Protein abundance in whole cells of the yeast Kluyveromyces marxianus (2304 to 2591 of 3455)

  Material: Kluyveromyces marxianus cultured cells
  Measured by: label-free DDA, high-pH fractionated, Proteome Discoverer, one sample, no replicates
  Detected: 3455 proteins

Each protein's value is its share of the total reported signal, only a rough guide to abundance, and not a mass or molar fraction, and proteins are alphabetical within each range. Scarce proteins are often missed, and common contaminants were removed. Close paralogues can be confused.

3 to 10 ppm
  Adenine deaminase (AAH1) [W0T8G3]
  Aminodeoxychorismate synthase (ABZ1) [W0TGU3]
  ARF3-interacting protein 1 (AFI1) [W0TAC2]
  BolA-like protein 3 (AIM1) [W0TAS0]
  Uncharacterized protein YJL131C (AIM23) [W0TGV6]
  ER membrane protein complex subunit 3 (AIM27) [W0T8H4]
  Protein AIR2 (AIR1) [W0TFB7]
  Chitobiosyldiphosphodolichol beta-mannosyltransferase (ALG1) [W0THQ3]
  Dol-P-Man:Man(5)GlcNAc(2)-PP-Dol alpha-1,3-mannosyltransferase (ALG3) [W0TH32]
  UDP-N-acetylglucosamine--dolichyl-phosphate N-acetylglucosaminephosphotransferase (ALG7) [W0T747]
  Magnesium transporter ALR1 (ALR1) [W0TIP9]
  Peroxisomal adenine nucleotide transporter 1 (ANT1) [W0TJ13]
  AP-3 complex subunit delta (APL5) [W0TF13]
  ADP-ribosylation factor 3 (ARF3) [W0TI76]
  Arginyl-tRNA--protein transferase 1 (ATE1) [W0TB27]
  Autophagy-related protein 18 (ATG18) [W0T5P4]
  Uncharacterized protein YMR098C (ATP25) [W0T8C3]
  Serine/threonine-protein kinase BCK1/SLK1/SSP31 (BCK1) [W0T7R8]
  Transcription factor TFIIIB component B (BDP1) [W0TI08]
  Protein transport protein BET1 (BET1) [W0TDB0]
  Protein BNI4 (BNI4) [W0TCA7]
  Bud site selection protein 3 homolog (BUD3) [W0T6B5]
  Ubiquitin ligase-binding protein BUL1 (BUL1) [W0T7Y0]
  Protein BUR2 (BUR2) [W0T909]
  Cytochrome B translational activator protein CBS2 (CBS2) [W0TDT6]
  Cyclin CCL1 (CCL1) [W0TIM8]
  Ubiquitin-conjugating enzyme E2-34 kDa (CDC34) [W0TAN6]
  General negative regulator of transcription subunit 2 (CDC36) [W0TBG0]
  DNA ligase (CDC9) [W0TDU3]
  Serine/threonine-protein kinase CHK1 (CHK1) [W0TAN9]
  Chitin synthase (CHS2) [W0T4E8]
  Probable cytosolic iron-sulfur protein assembly protein 1 (CIA1) [W0T411]
  Citrate synthase (CIT3) [W0TFA8]
  Protein CMS1 (CMS1) [W0THV7]
  Conserved oligomeric Golgi complex subunit 4 (COG4) [W0T5Y6]
  4-hydroxybenzoate polyprenyltransferase, mitochondrial (COQ2) [W0T503]
  Ubiquinone biosynthesis O-methyltransferase, mitochondrial (COQ3) [W0T302]
  Ubiquinone biosynthesis protein COQ9 (COQ9) [W0TD47]
  Cytochrome c oxidase assembly protein COX16 (COX16) [W0T905]
  2',3'-cyclic-nucleotide 3'-phosphodiesterase (CPD1) [W0T783]
  Peptidyl-prolyl cis-trans isomerase CYP7 (CPR7) [W0T4N9]
  Mediator of RNA polymerase II transcription subunit 9 (CSE2) [W0THZ4]
  Monopolin complex subunit CSM1 (CSM1) [W0T7B3]
  CTD kinase subunit gamma (CTK3) [W0T469]
  Coupling of ubiquitin conjugation to ER degradation protein 1 (CUE1) [W0T6T6]
  Pre-mRNA-splicing factor CWC22 (CWC22) [W0TGM0]
  Uncharacterized protein C106.17c (cys2) [W0T9G0]
  Allantoicase (DAL2) [W0TCK2]
  Allantoate permease (DAL5) [W0T3S9]
  Transcriptional activator protein DAL81 (DAL81) [W0TF67]
  Probable ATP-dependent RNA helicase DHR2 (DHR2) [W0TDP9]
  E3 ubiquitin-protein ligase DMA2 (DMA2) [W0TEN4]
  Transcriptional regulatory protein DOT6 (DOT6) [W0TG77]
  Sphingosine-1-phosphate lyase (DPL1) [W0TA77]
  Fe-S cluster assembly protein DRE2 (DRE2) [W0T915]
  D-serine dehydratase (DSD1) [W0T791]
  Chromatin modification-related protein VID21 (EAF1) [W0T5L7]
  Protein ECM25 (ECM25) [W0T402]
  Elongator complex protein 4 (ELP4) [W0T8L6]
  ER membrane protein complex subunit 4 (EMC4) [W0T8N6]
  Transmembrane 9 superfamily member (EMP70) [W0TAT8]
  Ribosome biogenesis protein ENP2 (ENP2) [W0TFD5]
  Phosphomevalonate kinase (ERG8) [W0T3G4]
  ER-derived vesicles protein ERV41 (ERV41) [W0TFF6]
  Very long-chain fatty acid transport protein (FAT1) [W0TFL7]
  Purine-cytosine permease FCY2 (FCY2) [W0TIR7]
  Fork head protein homolog 2 (FKH2) [W0TER4]
  Flavin carrier protein 1 (FLC1) [W0TCP6]
  Protein FMP21 (FMP21) [W0TAQ5]
  Multidrug resistance protein fnx1 (fnx1) [W0TCQ2]
  Mitogen-activated protein kinase (FUS3) [W0T8T0]
  Protein FYV8 (FYV8) [W0T695]
  tRNA N6-adenosine threonylcarbamoyltransferase (gcp) [W0TBR2]
  Glycerophosphodiester phosphodiesterase GDE1 (GDE1) [W0TCY9]
  Mitochondrial Rho GTPase (GEM1) [W0T919]
  Phosphoglycerate mutase 3 (GPM3) [W0T6W0]
  Glycerol-3-phosphate O-acyltransferase 2 (GPT2) [W0T7E0]
  Glutathione peroxidase (GPX2) [W0T4J1]
  GTP-binding protein GTR1 (GTR1) [W0T2U5]
  Protein GZF3 (GZF3) [W0TBQ7]
  Glutamyl-tRNA(Gln) amidotransferase subunit A, mitochondrial (HER2) [W0T3Y2]
  RRM (RNA recognition motif) (HRB1) [W0T822]
  Protein arginine N-methyltransferase (HSL7) [W0TFB0]
  Probable chaperone protein HSP31 (HSP31) [W0TG62]
  Protein HYM1 (HYM1) [W0TEM3]
  Chromatin-remodeling complex subunit IES6 (IES6) [W0T940]
  Translation initiation factor IF-2 (IFM1) [W0T524]
  Elongator complex protein 5 (IKI1) [W0T7M1]
  Inhibitory regulator protein IRA2 (IRA2) [W0TCS9]
  Pre-mRNA-splicing factor ISY1 (ISY1) [W0T832]
  Myo-inositol transporter 2 (ITR2) [W0TK97]
  J-type co-chaperone JAC1 (JAC1) [W0TDD3]
  Putative transcriptional regulatory protein YJL206C (KLMA_10145) [W0T2H3]
  Uncharacterized protein (KLMA_10233) [W0T393]
  RRM (KLMA_10329) [W0T574]
  pH-response regulator protein palI/RIM9 (KLMA_10528) [W0T417]
  Putative ATP-dependent RNA helicase YLR419W (KLMA_10639) [W0T630]
  Uncharacterized hydrolase HI0588 (KLMA_10657) [W0T861]
  Protein PEA2 (KLMA_20020) [W0T5Z7]
  DUP super family (KLMA_20071) [W0T8V8]
  Signal recognition particle subunit SRP14 (KLMA_20391) [W0T9T8]
  Peptide hydrolase (KLMA_20472) [W0T6A1]
  FAS1 domain-containing protein YLR001C (KLMA_20680) [W0T7V6]
  Uncharacterized protein YNL181W (KLMA_20740) [W0T816]
  DUF1691 super family (KLMA_20789) [W0T6J8]
  DnaJ-like chaperone JEM1 (KLMA_20822) [W0T784]
  Beta-glucosidase (KLMA_30011) [W0T942]
  Uncharacterized protein YDR333C (KLMA_30189) [W0TBL1]
  Uncharacterized protein YKR070W (KLMA_30251) [W0T9Q4]
  Uncharacterized protein YBL010C (KLMA_30379) [W0TC37]
  Uncharacterized protein (KLMA_30402) [W0T7U7]
  Uncharacterized protein YPL168W (KLMA_30454) [W0TCB6]
  M-phase phosphoprotein 6 homolog (KLMA_30494) [W0TCG1]
  Uncharacterized membrane protein YCR061W (KLMA_30498) [W0T9U2]
  Uncharacterized protein YKR096W (KLMA_30717) [W0T8Q5]
  Uncharacterized protein YMR134W (KLMA_40060) [W0TD87]
  ABC1 family protein YLR253W (KLMA_40295) [W0TE05]
  Viable in a HAL3 SIT4 background protein 2 (KLMA_40376) [W0TAH3]
  Uncharacterized protein YJR142W (KLMA_40487) [W0TCH6]
  Uncharacterized protein YJL049W (KLMA_50055) [W0TF16]
  Conserved hypothetical membrane protein (KLMA_50323) [W0TBG6]
  WD repeat-containing protein YPL247C (KLMA_50334) [W0TD64]
  Uncharacterized globin-like protein YNL234W (KLMA_50624) [W0TDX0]
  Spo12 super family protein (KLMA_60053) [W0TGW7]
  Ino eighty subunit 3 (KLMA_60302) [W0TET4]
  Opi1 super family protein (KLMA_60306) [W0TD81]
  ULP1-interacting protein 4 (KLMA_60355) [W0TFP2]
  Uncharacterized protein YOR389W (KLMA_60365) [W0TFQ4]
  Gluconokinase (KLMA_60382) [W0TF23]
  Uncharacterized protein YIL077C (KLMA_60475) [W0TG31]
  Putative esterase YMR210W (KLMA_70020) [W0TFP7]
  Uncharacterized protein YBL107C (KLMA_70128) [W0TGP5]
  Uncharacterized protein C1F7.10 (KLMA_70270) [W0TGB6]
  Pyridoxamine 5'-phosphate oxidase homolog (KLMA_70278) [W0TH29]
  Uncharacterized protein (KLMA_70294) [W0TER6]
  Uncharacterized protein YBR096W (KLMA_70328) [W0TH81]
  Zinc finger protein YPR022C (KLMA_70408) [W0THF8]
  Probable phospholipase YOR022C (KLMA_80084) [W0TGB7]
  Uncharacterized WD repeat-containing protein YNL035C (KLMA_80134) [W0TGG2]
  UPF0617 protein YIL096C (KLMA_80137) [W0THB4]
  Uncharacterized protein (KLMA_80187) [W0THF7]
  [PSI+] induction protein 2 (KLMA_80231) [W0TFX7]
  Uncharacterized protein YOR352W (KLMA_80237) [W0THJ8]
  JmjC domain-containing protein 4 (KLMA_80241) [W0TFY7]
  Cell wall integrity and stress response component 2 (KLMA_80280) [W0TIC8]
  DUF3074 domain-containing protein (KLMA_80305) [W0TIF4]
  Uncharacterized protein YMR252C (KLMA_80319) [W0TGW6]
  Uncharacterized protein (KLMA_80320) [W0TIH0]
  Uncharacterized protein YMR259C (KLMA_80327) [W0THT9]
  Proline-rich protein LAS17 (LAS17) [W0T6Y5]
  Dihydrosphingosine 1-phosphate phosphatase LCB3 (LCB3) [W0T793]
  Sphingoid long chain base kinase 5 (LCB5) [W0TAZ9]
  Exosome complex protein LRP1 (LRP1) [W0TCP5]
  Target of rapamycin complex subunit LST8 (LST8) [W0T7B5]
  Guanine nucleotide exchange factor LTE1 (LTE1) [W0TF83]
  Maltose O-acetyltransferase (maa) [W0T8P0]
  Protein MAM3 (MAM3) [W0T343]
  Mitochondrial division protein 1 (MDV1) [W0TDR2]
  Mediator of RNA polymerase II transcription subunit 1 (MED1) [W0TIE3]
  Mediator of RNA polymerase II transcription subunit 4 (MED4) [W0TDK8]
  F-box protein MET30 (MET30) [W0TBI2]
  Zinc_figer_C2H2_2 protein (MET32) [W0TDF7]
  mRNA export factor MEX67 (MEX67) [W0T808]
  Regulatory protein MIG1 (MIG1) [W0T4I3]
  DBF2 kinase activator protein MOB1 (MOB1) [W0THC8]
  General negative regulator of transcription subunit 4 (MOT2) [W0TF86]
  Chromatin assembly factor 1 subunit p50 (MSI1) [W0T6H5]
  Probable phosphatidylinositol-4-phosphate 5-kinase MSS4 (MSS4) [W0TCL8]
  Mitochondrial transcription factor 2 (MTF2) [W0TGQ3]
  Sorting nexin MVP1 (MVP1) [W0T3B9]
  H/ACA ribonucleoprotein complex non-core subunit NAF1 (NAF1) [W0TDV5]
  Cytosolic Fe-S cluster assembly factor NBP35 (NBP35) [W0TDB6]
  Probable kinetochore protein NDC80 (NDC80) [W0TJA1]
  Phospholipid-transporting ATPase (NEO1) [W0TIS0]
  Nucleolar protein 6 (NOP6) [W0T8Q4]
  60S ribosome subunit biogenesis protein NOP8 (NOP8) [W0T7Q7]
  NADH pyrophosphatase (NPY1) [W0T3T5]
  Nucleoporin NUP133 (NUP133) [W0T7G5]
  Mitochondrial ornithine carrier protein (ORT1) [W0TAB7]
  Serotransferrin (Chain 20-698) (P02787ups)
  Gelsolin (Chain 28-782) (P06396ups)
  Thioredoxin (Chain 2-105, N-terminal His tag)- Homo sapiens (Human) (P10599ups)
  BH3-interacting domain death agonist (Chain 1-195) (P55957ups)
  Polarized growth chromatin-associated controller 1 (PCC1) [W0TB25]
  Phosphodiesterase (PDE2) [W0TA32]
  Peroxisomal ATPase PEX1 (PEX1) [W0TB80]
  Peroxisomal membrane protein PEX25 (PEX25) [W0TEY7]
  Polygalacturonase (PGU1) [W0T504]
  Protein interacting with Hsp90 1 (PIH1) [W0TC95]
  [PSI+] inducibility protein 3 (PIN3) [W0T6G7]
  Protein-serine/threonine kinase (PKP2) [W0T3A6]
  Phosducin-like protein 1 (PLP1) [W0TC36]
  DNA polymerase epsilon catalytic subunit (POL2) [W0T6L9]
  Nucleoporin POM34 (POM34) [W0TBP2]
  Nucleolar GTP-binding protein 2 (POP2) [W0T8S7]
  Ribonuclease P/MRP protein subunit POP5 (POP5) [W0TF69]
  Pre-mRNA-processing factor 39 (PRP39) [W0T4R3]
  Pre-mRNA-splicing factor 8 (PRP8) [W0T4I2]
  Probable serine/threonine-protein kinase YKL116C (PRR1) [W0TA09]
  Serine/threonine-protein phosphatase 4 regulatory subunit 3 (PSY2) [W0TCT9]
  Protein PTI1 (PTI1) [W0T9W6]
  Membrane protein PTM1 (PTM1) [W0TD83]
  Tyrosine-protein phosphatase 1 (PTP1) [W0TGK7]
  Proteasome component PUP3 (PUP3) [W0TH06]
  NEDD8 (Chain 1-81) (Q15843ups)
  DNA repair helicase RAD3 (RAD3) [W0T841]
  DNA repair and recombination protein RAD52 (RAD52) [W0TAC6]
  Serine/threonine-protein kinase RAD53 (RAD53) [W0T4W7]
  Ribokinase (RBK1) [W0T6Q9]
  Zinc finger protein REH1 (REH1) [W0TFU4]
  GTP-binding protein RHO4 (RHO4) [W0T586]
  Serine/threonine-protein kinase RIM15 (RIM15) [W0T9I9]
  Meiotic activator RIM4 (RIM4) [W0TDC0]
  Chromatin assembly factor 1 subunit p90 (RLF2) [W0T7Z7]
  Sporulation protein RMD8 (RMD8) [W0T8P8]
  Mediator of RNA polymerase II transcription subunit 19 (ROX3) [W0TGQ7]
  Ribonuclease P protein component (RPM2) [W0TDL0]
  Exosome complex component RRP45 (RRP45) [W0T8E2]
  Regulator of rDNA transcription 14 (RRT14) [W0TI86]
  Retrograde regulation protein 3 (RTG3) [W0TGP8]
  Uncharacterized WD repeat-containing protein YPL183C (RTT10) [W0TEY5]
  Transcriptional regulatory protein RXT2 (RXT2) [W0TEV4]
  GTPase-activating protein SAC7 (SAC7) [W0T891]
  Sorting assembly machinery 37 kDa subunit (SAM37) [W0TH88]
  Co-chaperone protein SBA1 (SBA1) [W0TAP2]
  Ceramide very long chain fatty acid hydroxylase (SCS7) [W0T7X4]
  Protein kinase-like protein SCY1 (SCY1) [W0TF00]
  Protein SSM1 (SDT1) [W0TCZ9]
  Protein transport protein SEC1 (SEC1) [W0TCM2]
  Uncharacterized protein (SEC20) [W0TGS8]
  Integral membrane protein SED5 (SED5) [W0TDA8]
  Histone-lysine N-methyltransferase (SET2) [W0T3M6]
  Suppressor of glycerol defect protein1with MIF4G super family conserved domain (SGD1) [W0TB69]
  SWI5-dependent HO expression protein 4 (SHE4) [W0TDG0]
  Mediator of RNA polymerase II transcription subunit 16 (SIN4) [W0TCY0]
  Protein SIP3 (SIP3) [W0T2V8]
  Uncharacterized protein YHR149C (SKG6) [W0TCK5]
  Protein SKT5 (SKT5) [W0THX0]
  Protein SLM4 (SLM4) [W0T756]
  Manganese transporter SMF1 (SMF1) [W0TA27]
  Nuclear protein SNF4 (SNF4) [W0T6J5]
  KilA-N super family protein (SOK2) [W0TGA9]
  Phospholipase (SPO14) [W0TA07]
  Protein SQS1 (SQS1) [W0TCX0]
  Suppressor of stem-loop protein 1 (SSL1) [W0TH51]
  RNA polymerase II subunit A C-terminal domain phosphatase SSU72 (SSU72) [W0TDW2]
  Serine/threonine-protein kinase STE7 (STE7) [W0TIX0]
  Protein STU2 (STU2) [W0TCM0]
  SWR1-complex protein 4 (SWC4) [W0TD68]
  SWI/SNF global transcription activator complex subunit SWP82 (SWP82) [W0TIC2]
  Helicase SWR1 (SWR1) [W0T9H0]
  Methyltransferase-like protein YBR261C (TAE1) [W0TCH7]
  Transcription initiation factor TFIID subunit 1 (TAF1) [W0T4Z0]
  Transcription initiation factor TFIID subunit 7 (TAF7) [W0TD33]
  NADPH-dependent diflavin oxidoreductase 1 (TAH18) [W0TH92]
  tRNA acetyltransferase TAN1 (TAN1) [W0TAC9]
  Zinc finger protein YML081W (TDA9) [W0TEK7]
  Protein TED1 (TED1) [W0T848]
  RNA polymerase II transcription factor B subunit 1 (TFB1) [W0T8B0]
  Transcription factor tau 138 kDa subunit (TFC3) [W0T390]
  Thiamine biosynthetic bifunctional enzyme (THI6) [W0TCN8]
  Type 2A phosphatase activator TIP41 (TIP41) [W0TIK5]
  Translation machinery-associated protein 16 (TMA16) [W0T9M0]
  Translation machinery-associated protein 17 (TMA17) [W0TGC3]
  High-affinity nicotinic acid transporter (TNA1) [W0T3B6]
  Protein TOS1 (TOS1) [W0T898]
  tRNA guanosine-2'-O-methyltransferase TRM3 (TRM3) [W0TH71]
  tRNA (Uracil-5-)-methyltransferase TRM9 (TRM9) [W0TES9]
  Golgi apparatus membrane protein TVP23 (TVP23) [W0THA7]
  Ubiquitin carboxyl-terminal hydrolase 10 (UBP10) [W0T811]
  UBX domain-containing protein 2 (UBX2) [W0TB20]
  UBX domain-containing protein 5 (UBX5) [W0TEB6]
  Syntaxin UFE1 (UFE1) [W0T3Q7]
  ULP1 (ULP1) [W0T4X2]
  Uracil-DNA glycosylase (UNG1) [W0TC59]
  U3 small nucleolar RNA-associated protein 14 (UTP14) [W0T6S1]
  U3 small nucleolar RNA-associated protein 15 (UTP15) [W0T5A9]
  rRNA-processing protein UTP23 (UTP23) [W0THR4]
  Syntaxin VAM3 (VAM3) [W0TI87]
  Transcription factor VHR1 (VHR1) [W0TG30]
  Vitamin H transporter (VHT1) [W0TBC2]
  V-type proton ATPase subunit F (VMA7) [W0T5N4]
  Vacuolar protein sorting-associated protein 17 (VPS17) [W0T5Z5]
  Vacuolar protein sorting-associated protein 54 (VPS54) [W0TFM1]
  Vacuolar protein sorting-associated protein 9 (VPS9) [W0TAJ2]
  Uncharacterized transporter YLL055W (YCT1) [W0TAH8]
  Zinc finger transcription factor YRR1 (YRM1) [W0T6Q4]
  Ubiquitin carboxyl-terminal hydrolase (YUH1) [W0T5Z1]